Title: Proteome of the spinal cord of 10-day-old control mice [1-407 of 3259]

Spinal cord was dissected from 10-day-old mouse pups with one or two intact copies of Pex2, serving as controls for Pex2 knockout littermates without functional peroxisomes. The spinal cord myelinates early and is rich in white matter by this age.

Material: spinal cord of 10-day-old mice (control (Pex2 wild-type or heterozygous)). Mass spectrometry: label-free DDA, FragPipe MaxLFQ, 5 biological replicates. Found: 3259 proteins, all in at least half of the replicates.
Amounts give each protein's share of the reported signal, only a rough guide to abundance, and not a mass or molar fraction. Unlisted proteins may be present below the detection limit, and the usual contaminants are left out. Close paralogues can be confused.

rank	gene	protein_name	amount (ppm)	detected_in
1	Actb	Actin, cytoplasmic 1	46000	5/5
2	Tuba1a	Tubulin alpha-1A chain	34000	5/5
3	Mbp	Myelin basic protein	32000	5/5
4	Tubb2a	Tubulin beta-2A chain	31000	5/5
5	Hbb-b1	Hemoglobin subunit beta-1	23000	5/5
6	Alb	Albumin	16000	5/5
7	Tubb4b	Tubulin beta-4B chain	14000	5/5
8	Hba	Hemoglobin subunit alpha	14000	5/5
9	Gapdh	Glyceraldehyde-3-phosphate dehydrogenase	14000	5/5
10	H4c1	Histone H4	12000	5/5
11	Plp1	Myelin proteolipid protein	12000	5/5
12	H2bc7	Histone H2B type 1-F/J/L	11000	5/5
13	H2ac4	Histone H2A type 1-B	11000	5/5
14	Atp1a3	Sodium/potassium-transporting ATPase subunit alpha-3	8600	5/5
15	Dpysl2	Dihydropyrimidinase-related protein 2	8000	5/5
16	Ckb	Creatine kinase B-type	7700	5/5
17	Tubb5	Tubulin beta-5 chain	7200	5/5
18	Ywhae	14-3-3 protein epsilon	7100	5/5
19	Atp1b1	Sodium/potassium-transporting ATPase subunit beta-1	6800	5/5
20	H3c2	Histone H3.2	6600	5/5
21	Slc25a4	ADP/ATP translocase 1	6200	5/5
22	Eef1a1	Elongation factor 1-alpha 1	5800	5/5
23	Gfap	Glial fibrillary acidic protein	5700	5/5
24	Tubb2b	Tubulin beta-2B chain	5500	5/5
25	Hspa8	Heat shock cognate 71 kDa protein	5300	5/5
26	Atp5f1b	ATP synthase F(1) complex catalytic subunit beta, mitochondrial	5200	5/5
27	Gap43	Neuromodulin	5100	5/5
28	Ppia	Peptidyl-prolyl cis-trans isomerase A	5000	5/5
29	Cnp	2',3'-cyclic-nucleotide 3'-phosphodiesterase	4800	5/5
30	Rps27a	Ubiquitin-ribosomal protein eS31 fusion protein	4800	5/5
31	Hbb-b2	Hemoglobin subunit beta-2	4800	5/5
32	Atp5f1a	ATP synthase F(1) complex subunit alpha, mitochondrial	4500	5/5
33	Hsp90ab1	Heat shock protein HSP 90-beta	4400	5/5
34	Ywhaz	14-3-3 protein zeta/delta	4300	5/5
35	Eno1	Alpha-enolase	4200	5/5
36	Mdh2	Malate dehydrogenase, mitochondrial	3900	5/5
37	Fabp7	Fatty acid-binding protein, brain	3900	5/5
38	Cfl1	Cofilin-1	3800	5/5
39	Basp1	Brain acid soluble protein 1	3700	5/5
40	Nefm	Neurofilament medium polypeptide	3600	5/5
41	Tubb3	Tubulin beta-3 chain	3500	5/5
42	Aldoa	Fructose-bisphosphate aldolase A	3500	5/5
43	Rab3a	Ras-related protein Rab-3A	3500	5/5
44	Ywhag	14-3-3 protein gamma	3400	5/5
45	Nefl	Neurofilament light polypeptide	3300	5/5
46	H2bc14	Histone H2B type 1-M	3100	5/5
47	Mdh1	Malate dehydrogenase, cytoplasmic	3000	5/5
48	Epb41l2	Band 4.1-like protein 2	2800	5/5
49	Tubb4a	Tubulin beta-4A chain	2800	5/5
50	Marcks	Myristoylated alanine-rich C-kinase substrate	2600	5/5
51	Dpysl3	Dihydropyrimidinase-related protein 3	2600	5/5
52	Vdac1	Non-selective voltage-gated ion channel VDAC1	2500	5/5
53	Pgam1	Phosphoglycerate mutase 1	2400	5/5
54	Hspa4	Heat shock 70 kDa protein 4	2400	5/5
55	Gnb1	Guanine nucleotide-binding protein G(I)/G(S)/G(T) subunit beta-1	2300	5/5
56	Pebp1	Phosphatidylethanolamine-binding protein 1	2300	5/5
57	Atp1a2	Sodium/potassium-transporting ATPase subunit alpha-2	2200	5/5
58	Pkm	Pyruvate kinase PKM	2200	5/5
59	Ldhb	L-lactate dehydrogenase B chain	2200	5/5
60	Tubb6	Tubulin beta-6 chain	2100	5/5
61	Arhgdia	Rho GDP-dissociation inhibitor 1	2100	5/5
62	Hcfc1	Host cell factor 1	2100	5/5
63	Nme1	Nucleoside diphosphate kinase A	2000	5/5
64	Cs	Citrate synthase, mitochondrial	2000	5/5
65	Arf3	ADP-ribosylation factor 3	2000	5/5
66	Gnao1	Guanine nucleotide-binding protein G(o) subunit alpha	2000	5/5
67	Slc25a3	Solute carrier family 25 member 3	1900	5/5
68	Fabp5	Fatty acid-binding protein 5	1900	5/5
69	Tf	Serotransferrin	1800	5/5
70	Pgk1	Phosphoglycerate kinase 1	1800	5/5
71	Prdx2	Peroxiredoxin-2	1800	5/5
72	Pfn2	Profilin-2	1700	5/5
73	H1-2	Histone H1.2	1700	5/5
74	Ywhaq	14-3-3 protein theta	1700	5/5
75	Aldoc	Fructose-bisphosphate aldolase C	1700	5/5
76	Cltc	Clathrin heavy chain 1	1700	5/5
77	Atp5po	ATP synthase peripheral stalk subunit OSCP, mitochondrial	1600	5/5
78	Slc25a5	ADP/ATP translocase 2	1600	5/5
79	Aco2	Aconitate hydratase, mitochondrial	1600	5/5
80	Got2	Aspartate aminotransferase, mitochondrial	1600	5/5
81	Tuba4a	Tubulin alpha-4A chain	1600	5/5
82	Ywhab	14-3-3 protein beta/alpha	1500	5/5
83	Mapt	Microtubule-associated protein tau	1500	5/5
84	Camk2b	Calcium/calmodulin-dependent protein kinase type II subunit beta	1500	5/5
85	Syn1	Synapsin-1	1400	5/5
86	Hspd1	60 kDa heat shock protein, mitochondrial	1400	5/5
87	Ncam1	Neural cell adhesion molecule 1	1400	5/5
88	Tpi1	Triosephosphate isomerase	1400	5/5
89	Eno2	Gamma-enolase	1300	5/5
90	Syp	Synaptophysin	1300	5/5
91	Slc6a11	Sodium- and chloride-dependent GABA transporter 3	1300	5/5
92	Eef1a2	Elongation factor 1-alpha 2	1300	5/5
93	Hsp90aa1	Heat shock protein HSP 90-alpha	1300	5/5
94	Pfn1	Profilin-1	1300	5/5
95	Glud1	Glutamate dehydrogenase 1, mitochondrial	1300	5/5
96	Uchl1	Ubiquitin carboxyl-terminal hydrolase isozyme L1	1300	5/5
97	Stxbp1	Syntaxin-binding protein 1	1300	5/5
98	Dnm1	Dynamin-1	1300	5/5
99	Prdx1	Peroxiredoxin-1	1300	5/5
100	Ywhah	14-3-3 protein eta	1300	5/5
101	Calr	Calreticulin	1300	5/5
102	Thy1	Thy-1 membrane glycoprotein	1200	5/5
103	Sirt2	NAD-dependent protein deacetylase sirtuin-2	1200	5/5
104	Gdi1	Rab GDP dissociation inhibitor alpha	1200	5/5
105	Rab1a	Ras-related protein Rab-1A	1200	5/5
106	Vdac3	Non-selective voltage-gated ion channel VDAC3	1200	5/5
107	Gsn	Gelsolin	1200	5/5
108	Hnrnpa2b1	Heterogeneous nuclear ribonucleoproteins A2/B1	1200	5/5
109	Atp5mg	ATP synthase F(0) complex subunit g, mitochondrial	1200	5/5
110	Vdac2	Non-selective voltage-gated ion channel VDAC2	1200	5/5
111	H1-4	Histone H1.4	1100	5/5
112	Dpysl5	Dihydropyrimidinase-related protein 5	1100	5/5
113	Nefh	Neurofilament heavy polypeptide	1100	5/5
114	Cycs	Cytochrome c, somatic	1100	5/5
115	Hadh	Hydroxyacyl-coenzyme A dehydrogenase, mitochondrial	1100	5/5
116	Crmp1	Dihydropyrimidinase-related protein 1	1100	5/5
117	Fscn1	Fascin	1100	5/5
118	Atp5mf	ATP synthase F(0) complex subunit f, mitochondrial	1100	5/5
119	Mpz	Myelin protein P0	1100	5/5
120	Tkt	Transketolase	1100	5/5
121	Rack1	Small ribosomal subunit protein RACK1	1100	5/5
122	Got1	Aspartate aminotransferase, cytoplasmic	1100	5/5
123	Cox4i1	Cytochrome c oxidase subunit 4 isoform 1, mitochondrial	1100	5/5
124	Uqcrc2	Cytochrome b-c1 complex subunit 2, mitochondrial	1100	5/5
125	Ckmt1	Creatine kinase U-type, mitochondrial	1100	5/5
126	Vcp	Transitional endoplasmic reticulum ATPase	1100	5/5
127	Gpi	Glucose-6-phosphate isomerase	1000	5/5
128	Eif4a1	Eukaryotic initiation factor 4A-I	1000	5/5
129	Mag	Myelin-associated glycoprotein	1000	5/5
130	Ptms	Parathymosin	1000	5/5
131	Canx	Calnexin	1000	5/5
132	Uba1	Ubiquitin-like modifier-activating enzyme 1	1000	5/5
133	Acot7	Cytosolic acyl coenzyme A thioester hydrolase	1000	5/5
134	Stx1b	Syntaxin-1B	1000	5/5
135	Acat1	Acetyl-CoA acetyltransferase, mitochondrial	1000	5/5
136	Rtn3	Reticulon-3	1000	5/5
137	Sod1	Superoxide dismutase [Cu-Zn]	1000	5/5
138	Hnrnpa3	Heterogeneous nuclear ribonucleoprotein A3	990	5/5
139	Nsf	Vesicle-fusing ATPase	970	5/5
140	Ntm	Neurotrimin	960	5/5
141	Ap2m1	AP-2 complex subunit mu	950	5/5
142	Hnrnpk	Heterogeneous nuclear ribonucleoprotein K	950	5/5
143	Txn	Thioredoxin	940	5/5
144	Dbi	Acyl-CoA-binding protein	940	5/5
145	Hnrnpd	Heterogeneous nuclear ribonucleoprotein D0	930	5/5
146	Abat	4-aminobutyrate aminotransferase, mitochondrial	930	5/5
147	Vim	Vimentin	930	5/5
148	Atp6v1a	V-type proton ATPase catalytic subunit A	920	5/5
149	Cldn11	Claudin-11	910	5/5
150	Hspe1	10 kDa heat shock protein, mitochondrial	910	5/5
151	Pdha1	Pyruvate dehydrogenase E1 component subunit alpha, somatic form, mitochondrial	910	5/5
152	Taldo1	Transaldolase	900	5/5
153	Hnrnpa1	Heterogeneous nuclear ribonucleoprotein A1	890	5/5
154	Ldha	L-lactate dehydrogenase A chain	890	5/5
155	Ina	Alpha-internexin	890	5/5
156	Oxct1	Succinyl-CoA:3-ketoacid coenzyme A transferase 1, mitochondrial	890	5/5
157	Eef2	Elongation factor 2	880	5/5
158	Rpl13	Large ribosomal subunit protein eL13	870	5/5
159	Slc1a2	Excitatory amino acid transporter 2	870	5/5
160	Sncb	Beta-synuclein	870	5/5
161	Map1b	Microtubule-associated protein 1B	860	5/5
162	Atp6v1e1	V-type proton ATPase subunit E 1	850	5/5
163	Rps18	Small ribosomal subunit protein uS13	850	5/5
164	Aqp4	Aquaporin-4	850	5/5
165	Atp6v0c	V-type proton ATPase 16 kDa proteolipid subunit c	840	5/5
166	Bcas1	Breast carcinoma-amplified sequence 1 homolog	830	5/5
167	Atp1b2	Sodium/potassium-transporting ATPase subunit beta-2	820	5/5
168	Hmgb1	High mobility group protein B1	820	5/5
169	Atp6v1b2	V-type proton ATPase subunit B, brain isoform	820	5/5
170	Nme2	Nucleoside diphosphate kinase B	820	5/5
171	Ahsg	Alpha-2-HS-glycoprotein	820	5/5
172	Pygb	Glycogen phosphorylase, brain form	810	5/5
173	Ca2	Carbonic anhydrase 2	810	5/5
174	Hspa5	Endoplasmic reticulum chaperone BiP	810	5/5
175	Hsp90b1	Endoplasmin	810	5/5
176	Syt2	Synaptotagmin-2	790	5/5
177	Rpl23a	Large ribosomal subunit protein uL23	790	5/5
178	Pdhb	Pyruvate dehydrogenase E1 component subunit beta, mitochondrial	790	5/5
179	Sumf2	Inactive C-alpha-formylglycine-generating enzyme 2	780	4/5
180	Stmn1	Stathmin	780	5/5
181	Arf5	ADP-ribosylation factor 5	760	5/5
182	Rac1	Ras-related C3 botulinum toxin substrate 1	760	5/5
183	Dido1	Death-inducer obliterator 1	760	5/5
184	Pdia3	Protein disulfide-isomerase A3	760	5/5
185	Rps16	Small ribosomal subunit protein uS9	760	5/5
186	Septin11	Septin-11	760	5/5
187	Ppib	Peptidyl-prolyl cis-trans isomerase B	750	5/5
188	Ndrg2	Protein NDRG2	750	5/5
189	Rtn1	Reticulon-1	750	5/5
190	Cox6c	Cytochrome c oxidase subunit 6C	750	5/5
191	Vsnl1	Visinin-like protein 1	750	5/5
192	Snca	Alpha-synuclein	740	5/5
193	Atp5f1c	ATP synthase F(1) complex subunit gamma, mitochondrial	730	5/5
194	Rpl11	Large ribosomal subunit protein uL5	720	5/5
195	Rps14	Small ribosomal subunit protein uS11	710	5/5
196	Gpm6a	Neuronal membrane glycoprotein M6-a	710	5/5
197	Rps25	Small ribosomal subunit protein eS25	710	5/5
198	Fasn	Fatty acid synthase	710	5/5
199	Calm1	Calmodulin-1	710	5/5
200	Mtco2	Cytochrome c oxidase subunit 2	710	5/5
201	Fkbp1a	Peptidyl-prolyl cis-trans isomerase FKBP1A	700	5/5
202	Atp1a1	Sodium/potassium-transporting ATPase subunit alpha-1	690	5/5
203	Rps3	Small ribosomal subunit protein uS3	690	5/5
204	Sptbn1	Spectrin beta chain, non-erythrocytic 1	690	5/5
205	Rpl27a	Large ribosomal subunit protein uL15	680	5/5
206	Hmgcs1	Hydroxymethylglutaryl-CoA synthase, cytoplasmic	680	5/5
207	Atp5pb	ATP synthase peripheral stalk subunit b, mitochondrial	680	5/5
208	Marcksl1	MARCKS-related protein	680	5/5
209	Sptan1	Spectrin alpha chain, non-erythrocytic 1	680	5/5
210	Hnrnph1	Heterogeneous nuclear ribonucleoprotein H	670	5/5
211	Rps8	Small ribosomal subunit protein eS8	660	5/5
212	Serpina1b	Alpha-1-antitrypsin 1-2	660	5/5
213	Cntn1	Contactin-1	660	5/5
214	Rpl14	Large ribosomal subunit protein eL14	660	5/5
215	Atp5f1e	ATP synthase F(1) complex subunit epsilon, mitochondrial	660	5/5
216	Septin7	Septin-7	650	5/5
217	Bdh1	D-beta-hydroxybutyrate dehydrogenase, mitochondrial	650	5/5
218	Ran	GTP-binding nuclear protein Ran	650	5/5
219	Rab2a	Ras-related protein Rab-2A	640	5/5
220	Mog	Myelin-oligodendrocyte glycoprotein	640	5/5
221	H2az1	Histone H2A.Z	630	5/5
222	Cct3	T-complex protein 1 subunit gamma	630	5/5
223	Prdx5	Peroxiredoxin-5, mitochondrial	620	5/5
224	Rpl21	Large ribosomal subunit protein eL21	620	5/5
225	Rpl23	Large ribosomal subunit protein uL14	620	5/5
226	Atp5pd	ATP synthase peripheral stalk subunit d, mitochondrial	610	5/5
227	Hk1	Hexokinase-1	610	5/5
228	Syngr3	Synaptogyrin-3	610	5/5
229	Idh3a	Isocitrate dehydrogenase [NAD] subunit alpha, mitochondrial	610	5/5
230	Atp2b2	Plasma membrane calcium-transporting ATPase 2	610	5/5
231	Dlat	Dihydrolipoyllysine-residue acetyltransferase component of pyruvate dehydrogenase complex, mitochondrial	610	5/5
232	Ttc5	Tetratricopeptide repeat protein 5	600	5/5
233	Idh1	Isocitrate dehydrogenase [NADP] cytoplasmic	600	5/5
234	Acat2	Acetyl-CoA acetyltransferase, cytosolic	600	5/5
235	Map1lc3a	Microtubule-associated protein 1 light chain 3 alpha	590	5/5
236	Rbmxl1	RNA binding motif protein, X-linked-like-1	590	5/5
237	Park7	Parkinson disease protein 7 homolog	590	5/5
238	Slc1a3	Excitatory amino acid transporter 1	590	5/5
239	Ap2b1	AP-2 complex subunit beta	590	5/5
240	Rps2	Small ribosomal subunit protein uS5	590	5/5
241	Rtn4	Reticulon-4	590	5/5
242	Rap1a	Ras-related protein Rap-1A	580	5/5
243	Rab5c	Ras-related protein Rab-5C	580	5/5
244	Actr1a	Alpha-centractin	580	5/5
245	Tppp	Tubulin polymerization-promoting protein	580	5/5
246	Rps6	Small ribosomal subunit protein eS6	580	5/5
247	Naca	Nascent polypeptide-associated complex subunit alpha, muscle-specific form	580	5/5
248	Dag1	Dystroglycan 1	580	5/5
249	Rpl7	Large ribosomal subunit protein uL30	580	5/5
250	Lsamp	Limbic system-associated membrane protein	580	5/5
251	Map6	Microtubule-associated protein 6	570	5/5
252	Uqcrfs1	Cytochrome b-c1 complex subunit Rieske, mitochondrial	570	5/5
253	Dld	Dihydrolipoyl dehydrogenase, mitochondrial	570	5/5
254	Rpl4	Large ribosomal subunit protein uL4	570	5/5
255	Uqcrc1	Cytochrome b-c1 complex subunit 1, mitochondrial	570	5/5
256	Cct6a	T-complex protein 1 subunit zeta	570	5/5
257	Prdx6	Peroxiredoxin-6	560	5/5
258	Snap91	Clathrin coat assembly protein AP180	560	5/5
259	Rab11b	Ras-related protein Rab-11B	560	5/5
260	Ppp2r1a	Serine/threonine-protein phosphatase 2A 65 kDa regulatory subunit A alpha isoform	550	5/5
261	Hnrnpl	Heterogeneous nuclear ribonucleoprotein L	550	5/5
262	Gdi2	Rab GDP dissociation inhibitor beta	550	5/5
263	Slc12a5	Solute carrier family 12 member 5	550	5/5
264	Rplp0	Large ribosomal subunit protein uL10	550	5/5
265	Rps23	Small ribosomal subunit protein uS12	550	5/5
266	Nptn	Neuroplastin	550	5/5
267	Rpl18	Large ribosomal subunit protein eL18	550	5/5
268	Cend1	Cell cycle exit and neuronal differentiation protein 1	540	5/5
269	P4hb	Protein disulfide-isomerase	540	5/5
270	Syn2	Synapsin-2	540	5/5
271	Slc6a1	Sodium- and chloride-dependent GABA transporter 1	540	5/5
272	Cct8	T-complex protein 1 subunit theta	540	5/5
273	Eef1g	Elongation factor 1-gamma	540	5/5
274	Rps4x	Small ribosomal subunit protein eS4	540	5/5
275	Mapre2	Microtubule-associated protein RP/EB family member 2	530	5/5
276	Map2	Microtubule-associated protein 2	530	5/5
277	Pura	Transcriptional activator protein Pur-alpha	530	5/5
278	Ndufa8	NADH dehydrogenase [ubiquinone] 1 alpha subcomplex subunit 8	530	5/5
279	Ppp3ca	Protein phosphatase 3 catalytic subunit alpha	530	5/5
280	Cct5	T-complex protein 1 subunit epsilon	530	5/5
281	Lxn	Latexin	530	5/5
282	Rab7a	Ras-related protein Rab-7a	530	5/5
283	Phyhipl	Phytanoyl-CoA hydroxylase-interacting protein-like	530	5/5
284	Uqcr10	Cytochrome b-c1 complex subunit 9	530	5/5
285	Ndufs1	NADH-ubiquinone oxidoreductase 75 kDa subunit, mitochondrial	530	5/5
286	Aldh1l1	Cytosolic 10-formyltetrahydrofolate dehydrogenase	530	5/5
287	Rpl6	Large ribosomal subunit protein eL6	530	5/5
288	Hnrnpu	Heterogeneous nuclear ribonucleoprotein U	520	5/5
289	Rpl7a	Large ribosomal subunit protein eL8	520	5/5
290	Atp6v0a1	V-type proton ATPase 116 kDa subunit a 1	520	5/5
291	Ube2v2	Ubiquitin-conjugating enzyme E2 variant 2	520	5/5
292	Cfl2	Cofilin-2	510	5/5
293	Rps15a	Small ribosomal subunit protein uS8	510	5/5
294	Rpl26	Large ribosomal subunit protein uL24	510	5/5
295	Rps27	Small ribosomal subunit protein eS27	510	5/5
296	Rpl24	Large ribosomal subunit protein eL24	510	5/5
297	Rps20	Small ribosomal subunit protein uS10	510	5/5
298	Rps9	Small ribosomal subunit protein uS4	510	5/5
299	Dpysl4	Dihydropyrimidinase-related protein 4	510	5/5
300	Ap1s1	AP-1 complex subunit sigma-1A	500	4/5
301	Sdha	Succinate dehydrogenase [ubiquinone] flavoprotein subunit, mitochondrial	500	5/5
302	Ptprz1	Receptor-type tyrosine-protein phosphatase zeta	500	5/5
303	Cct4	T-complex protein 1 subunit delta	500	5/5
304	Dstn	Destrin	500	5/5
305	Slc25a11	Mitochondrial 2-oxoglutarate/malate carrier protein	500	5/5
306	Rbm3	RNA-binding protein 3	500	5/5
307	Slc3a2	Amino acid transporter heavy chain SLC3A2	500	5/5
308	Wdr1	WD repeat-containing protein 1	500	5/5
309	Ndufb4	NADH dehydrogenase [ubiquinone] 1 beta subcomplex subunit 4	490	5/5
310	Rpl19	Large ribosomal subunit protein eL19	490	5/5
311	Atp5me	ATP synthase F(0) complex subunit e, mitochondrial	490	5/5
312	Rpl29	Large ribosomal subunit protein eL29	490	5/5
313	Rpl12	Large ribosomal subunit protein uL11	490	5/5
314	Tppp3	Tubulin polymerization-promoting protein family member 3	490	5/5
315	Rab14	Ras-related protein Rab-14	490	5/5
316	Stip1	Stress-induced-phosphoprotein 1	480	5/5
317	Hdlbp	Vigilin	480	5/5
318	Hspa9	Stress-70 protein, mitochondrial	480	5/5
319	Prkacb	cAMP-dependent protein kinase catalytic subunit beta	480	5/5
320	Phb2	Prohibitin-2	480	5/5
321	Glul	Glutamine synthetase	480	5/5
322	Sdhb	Succinate dehydrogenase [ubiquinone] iron-sulfur subunit, mitochondrial	470	5/5
323	Ftl1	Ferritin light chain 1	470	5/5
324	Ppp2ca	Serine/threonine-protein phosphatase 2A catalytic subunit alpha isoform	470	5/5
325	Ddx3x	ATP-dependent RNA helicase DDX3X	470	5/5
326	Dync1h1	Cytoplasmic dynein 1 heavy chain 1	470	5/5
327	Map1a	Microtubule-associated protein 1A	470	5/5
328	Rps19	Small ribosomal subunit protein eS19	470	5/5
329	Cct2	T-complex protein 1 subunit beta	470	5/5
330	Prkci	Protein kinase C iota type	470	5/5
331	Fh	Fumarate hydratase, mitochondrial	470	5/5
332	Pcbp1	Poly(rC)-binding protein 1	470	5/5
333	Cct7	T-complex protein 1 subunit eta	460	5/5
334	Rps13	Small ribosomal subunit protein uS15	460	5/5
335	Ndufa4	Cytochrome c oxidase subunit NDUFA4	460	5/5
336	Ndufs3	NADH dehydrogenase [ubiquinone] iron-sulfur protein 3, mitochondrial	460	5/5
337	Pdia4	Protein disulfide-isomerase A4	460	5/5
338	Ugt8	2-hydroxyacylsphingosine 1-beta-galactosyltransferase	460	5/5
339	Snap25	Synaptosomal-associated protein 25	460	5/5
340	Eef1b	Elongation factor 1-beta	460	5/5
341	Cmpk1	UMP-CMP kinase	460	5/5
342	Gstp1	Glutathione S-transferase P 1	460	5/5
343	St13	Hsc70-interacting protein	460	5/5
344	Vat1	Synaptic vesicle membrane protein VAT-1 homolog	460	5/5
345	Hadhb	Trifunctional enzyme subunit beta, mitochondrial	450	5/5
346	Slc4a4	Electrogenic sodium bicarbonate cotransporter 1	450	5/5
347	Pfkm	ATP-dependent 6-phosphofructokinase, muscle type	450	5/5
348	Idh3g	Isocitrate dehydrogenase [NAD] subunit gamma 1, mitochondrial	450	5/5
349	Cplx1	Complexin-1	450	5/5
350	Tcp1	T-complex protein 1 subunit alpha	450	5/5
351	Cisd1	CDGSH iron-sulfur domain-containing protein 1	450	5/5
352	Rpl8	Large ribosomal subunit protein uL2	450	5/5
353	Ndufs2	NADH dehydrogenase [ubiquinone] iron-sulfur protein 2, mitochondrial	440	5/5
354	Gstm1	Glutathione S-transferase Mu 1	440	5/5
355	Scp2	Sterol carrier protein 2	440	5/5
356	Ak1	Adenylate kinase isoenzyme 1	440	5/5
357	Sh3bgrl3	SH3 domain-binding glutamic acid-rich-like protein 3	440	5/5
358	Rpl10a	Large ribosomal subunit protein uL1	440	5/5
359	Ddx39b	Spliceosome RNA helicase Ddx39b	440	5/5
360	Capza2	F-actin-capping protein subunit alpha-2	440	5/5
361	Tmod2	Tropomodulin-2	430	5/5
362	Atp2a2	Sarcoplasmic/endoplasmic reticulum calcium ATPase 2	430	5/5
363	Rab3c	Ras-related protein Rab-3C	430	5/5
364	Rps3a	Small ribosomal subunit protein eS1	430	5/5
365	Gnai2	Guanine nucleotide-binding protein G(i) subunit alpha-2	430	5/5
366	Dlst	Dihydrolipoyllysine-residue succinyltransferase component of 2-oxoglutarate dehydrogenase complex, mitochondrial	430	5/5
367	Rps7	Small ribosomal subunit protein eS7	430	5/5
368	Rab6b	Ras-related protein Rab-6B	430	5/5
369	Suclg1	Succinate--CoA ligase [ADP/GDP-forming] subunit alpha, mitochondrial	430	5/5
370	Rpl9	Large ribosomal subunit protein uL6	420	5/5
371	Rpl35	Large ribosomal subunit protein uL29	420	5/5
372	Rps28	Small ribosomal subunit protein eS28	420	5/5
373	Phgdh	D-3-phosphoglycerate dehydrogenase	420	5/5
374	Fam184b	Protein FAM184B	420	4/5
375	Rab1b	Ras-related protein Rab-1B	420	5/5
376	Fau	Ubiquitin-like FUBI-ribosomal protein eS30 fusion protein	410	5/5
377	Cyc1	Cytochrome c1, heme protein, mitochondrial	410	5/5
378	Cap1	Adenylyl cyclase-associated protein 1	410	5/5
379	Rpl31	Large ribosomal subunit protein eL31	410	5/5
380	Rpl13a	Large ribosomal subunit protein uL13	410	5/5
381	Sucla2	Succinate--CoA ligase [ADP-forming] subunit beta, mitochondrial	410	5/5
382	Syt1	Synaptotagmin-1	410	5/5
383	Pabpc1	Polyadenylate-binding protein 1	410	5/5
384	Arl8b	ADP-ribosylation factor-like protein 8B	410	5/5
385	Rps26	Small ribosomal subunit protein eS26	410	5/5
386	Acly	ATP-citrate synthase	410	5/5
387	Rpl27	Large ribosomal subunit protein eL27	400	5/5
388	Npm1	Nucleophosmin	400	5/5
389	Sfpq	Splicing factor, proline- and glutamine-rich	400	5/5
390	Hspa12a	Heat shock 70 kDa protein 12A	400	5/5
391	Tpt1	Translationally-controlled tumor protein	400	5/5
392	Rpl3	Large ribosomal subunit protein uL3	400	5/5
393	Sh3gl2	Endophilin-A1	400	5/5
394	Rpl22	Large ribosomal subunit protein eL22	400	5/5
395	Uqcrq	Cytochrome b-c1 complex subunit 8	400	5/5
396	Psma7	Proteasome subunit alpha type-7	400	5/5
397	Ahcyl1	S-adenosylhomocysteine hydrolase-like protein 1	400	5/5
398	Ube2n	Ubiquitin-conjugating enzyme E2 N	390	5/5
399	Cd81	CD81 antigen	390	5/5
400	Eif5a	Eukaryotic translation initiation factor 5A-1	390	5/5
401	Anxa6	Annexin A6	390	5/5
402	Prkar2b	cAMP-dependent protein kinase type II-beta regulatory subunit	390	5/5
403	Sec22b	Vesicle-trafficking protein SEC22b	390	5/5
404	Camk2a	Calcium/calmodulin-dependent protein kinase type II subunit alpha	390	5/5
405	Rps15	Small ribosomal subunit protein uS19	390	5/5
406	Psmd11	26S proteasome non-ATPase regulatory subunit 11	390	5/5
407	Psmb4	Proteasome subunit beta type-4	390	5/5

Myelin basic protein, proteolipid protein and CNP rank near the top, reflecting the extensive white matter, alongside neurofilaments and GFAP. Hemoglobin chains and albumin are prominent and outrank some of these myelin proteins, so blood held in the tissue contributes noticeably. Values are shares of the total protein signal, not absolute amounts.